USP14 – Ubiquitin carboxyl-terminal hydrolase, Gallus gallus

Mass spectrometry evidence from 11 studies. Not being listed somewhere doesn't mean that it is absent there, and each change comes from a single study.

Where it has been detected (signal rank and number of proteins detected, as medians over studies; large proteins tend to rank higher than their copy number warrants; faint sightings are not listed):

DT40 cells | no. 320 of 5100 (2 studies, 260 to 370)
bursa of Fabricius (Gallus gallus with Reticuloendotheliosis virus) | no. 450 of 5600 (1 study)
chondrogenic micromass culture | no. 560 of 5900 (1 study)
breast muscle | no. 360 of 1300 (1 study)
midbrain | no. 850 of 5800 (1 study)
embryonic fibroblasts | no. 550 of 2300 (1 study)
brain | no. 970 of 6300 (1 study)
liver | no. 950 of 3300 (2 studies, 590 to 1300)
skeletal muscle | no. 570 of 1000 (1 study)

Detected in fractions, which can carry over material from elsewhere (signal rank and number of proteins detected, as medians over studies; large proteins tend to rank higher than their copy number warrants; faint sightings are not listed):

DT40 cells, chromatin | no. 260 of 4200 (1 study)

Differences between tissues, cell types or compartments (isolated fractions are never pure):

migrasomes (trypsin) vs cell body, in Gallus gallus embryo cells: 1.6× lower (n=2)